**RGC1, Regulator of the glycerol channel 1 in Saccharomyces cerevisiae**

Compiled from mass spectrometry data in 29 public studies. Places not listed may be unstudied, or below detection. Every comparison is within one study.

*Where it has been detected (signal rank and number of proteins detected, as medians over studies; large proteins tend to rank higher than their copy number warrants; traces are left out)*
• cultured cells: no. 2200 of 3900 (21 studies, middle half 1700 to 2600)

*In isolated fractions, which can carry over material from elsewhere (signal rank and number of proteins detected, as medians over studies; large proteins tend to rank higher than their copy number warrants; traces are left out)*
• cultured cells, chromatin: no. 580 of 4000 (1 study)
• cultured cells, crude membranes: no. 1000 of 3500 (1 study)

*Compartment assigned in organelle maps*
• cytosol: yeast cells

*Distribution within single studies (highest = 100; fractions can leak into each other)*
• fractions of cultured cells: ER membranes, Rtn1 immunoisolation 100, crude membranes 76, carbonate-washed membranes 53, whole 45

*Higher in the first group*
• tunicamycin (4 h) vs untreated, in wild-type Saccharomyces cerevisiae cells grown in SCD medium: 2x (n=4)
• tunicamycin (4 h) vs untreated, in rpn4 deletion cells, in wild-type Saccharomyces cerevisiae cells grown in SCD medium: 1.9x (n=4)
• 37 °C vs 23 °C in wild type, in mitochondria isolated from Saccharomyces cerevisiae YPH499 cells: 1.6x (n=4)

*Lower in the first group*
• Zeocin vs untreated, in wild-type cells, in chromatin fraction of alpha-factor G1-arrested Saccharomyces cerevisiae cells: 2x (n=3)
• Zeocin vs untreated, in arp8 deletion cells, in whole-cell extract of alpha-factor G1-arrested Saccharomyces cerevisiae cells: 1.3x (n=3)
• 2 h recovery vs YPE growth, wild type, in Saccharomyces cerevisiae cells: 1.5x (n=3)
• rrp6 deletion vs wild type, both naive, in Saccharomyces cerevisiae BY4741 rrp6 deletion cells vs Saccharomyces cerevisiae BY4741 wild-type cells: 1.6x (n=4)

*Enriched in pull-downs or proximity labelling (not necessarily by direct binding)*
• GFP-Atg11 pull-down vs GFP alone, in anti-GFP pull-downs from phosphate-starved Saccharomyces cerevisiae cells: 2.3x (n=4)

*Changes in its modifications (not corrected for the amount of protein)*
• S1021 and/or S1023 phosphorylation (Q06108): starvation vs exponential growth, in Saccharomyces cerevisiae BY4741 cells: 7.8x higher (n=2)
• S1048 phosphorylation (Q06108): 8 days of starvation vs exponential growth, both untreated, in Saccharomyces cerevisiae cells grown in SD medium: 3.2x lower (n=3)
• S1048 phosphorylation (Q06108): heat shock vs exponential growth, both untreated, in Saccharomyces cerevisiae cells grown in SD medium: 1.6x lower (n=3)
• S1048 phosphorylation (Q06108): nitrogen starvation vs exponential growth, wild type, in Saccharomyces cerevisiae wild-type cells grown in synthetic dextrose complete medium: 3x lower (n=6)
• S1048 phosphorylation (Q06108): starvation vs exponential growth, in Saccharomyces cerevisiae BY4741 cells: 2x higher (n=2)
• S1059 phosphorylation (Q06108): 8 days of starvation vs exponential growth, both untreated, in Saccharomyces cerevisiae cells grown in SD medium: 4.6x lower (n=3)
• S1059 phosphorylation (Q06108): nitrogen starvation vs exponential growth, wild type, in Saccharomyces cerevisiae wild-type cells grown in synthetic dextrose complete medium: 6.8x higher (n=6)
• S217 phosphorylation (Q06108): nitrogen starvation vs exponential growth, wild type, in Saccharomyces cerevisiae wild-type cells grown in synthetic dextrose complete medium: 4.9x higher (n=6)
• S356 phosphorylation (Q06108): nitrogen starvation vs exponential growth, wild type, in Saccharomyces cerevisiae wild-type cells grown in synthetic dextrose complete medium: 7.9x higher (n=6)
• S481 phosphorylation (Q06108): 8 days of starvation vs exponential growth, both untreated, in Saccharomyces cerevisiae cells grown in SD medium: 2.3x higher (n=3)
• S481 phosphorylation (Q06108): starvation vs exponential growth, in Saccharomyces cerevisiae BY4741 cells: 1.8x lower (n=2)
• S765 phosphorylation (Q06108): rapamycin for 1 h vs untreated, in npr1 deletion cells, in Saccharomyces cerevisiae cells grown in synthetic dextrose complete medium: 1.6x lower (n=3)
• S765 phosphorylation (Q06108): nitrogen starvation vs exponential growth, wild type, in Saccharomyces cerevisiae wild-type cells grown in synthetic dextrose complete medium: 5.5x lower (n=6)
• S765 phosphorylation (Q06108): starvation vs exponential growth, in Saccharomyces cerevisiae BY4741 cells: 2.6x higher (n=2)
• S778 phosphorylation (Q06108): rapamycin for 1 h vs untreated, in npr1 deletion cells, in Saccharomyces cerevisiae cells grown in synthetic dextrose complete medium: 1.6x lower (n=3)
• S813 and/or T817 phosphorylation (Q06108): 8 days of starvation vs exponential growth, both untreated, in Saccharomyces cerevisiae cells grown in SD medium: 6.3x lower (n=3)
• S866 phosphorylation (Q06108): starvation vs exponential growth, in Saccharomyces cerevisiae BY4741 cells: 4.7x higher (n=2)
• S874 phosphorylation (Q06108): nitrogen starvation vs exponential growth, wild type, in Saccharomyces cerevisiae wild-type cells grown in synthetic dextrose complete medium: 1.6x lower (n=6)
• S875 phosphorylation (Q06108): nitrogen starvation vs exponential growth, wild type, in Saccharomyces cerevisiae wild-type cells grown in synthetic dextrose complete medium: 1.7x lower (n=6)
• S915 phosphorylation (Q06108): nitrogen starvation vs exponential growth, wild type, in Saccharomyces cerevisiae wild-type cells grown in synthetic dextrose complete medium: 2x higher (n=6)
• S966 phosphorylation (Q06108): starvation vs exponential growth, in Saccharomyces cerevisiae BY4741 cells: 3x higher (n=2)
• S969 phosphorylation (Q06108): nitrogen starvation vs exponential growth, wild type, in Saccharomyces cerevisiae wild-type cells grown in synthetic dextrose complete medium: 3.1x lower (n=6)
• T1026 phosphorylation (Q06108): starvation vs exponential growth, in Saccharomyces cerevisiae BY4741 cells: 6.3x higher (n=2)
• T21 phosphorylation (Q06108): nitrogen starvation vs exponential growth, wild type, in Saccharomyces cerevisiae wild-type cells grown in synthetic dextrose complete medium: 1.6x lower (n=6)
• T781 phosphorylation (Q06108): nitrogen starvation vs exponential growth, wild type, in Saccharomyces cerevisiae wild-type cells grown in synthetic dextrose complete medium: 1.5x lower (n=6)
• T844 phosphorylation (Q06108): nitrogen starvation vs exponential growth, wild type, in Saccharomyces cerevisiae wild-type cells grown in synthetic dextrose complete medium: 2.3x lower (n=6)
• T847 phosphorylation (Q06108): nitrogen starvation vs exponential growth, wild type, in Saccharomyces cerevisiae wild-type cells grown in synthetic dextrose complete medium: 2x lower (n=6)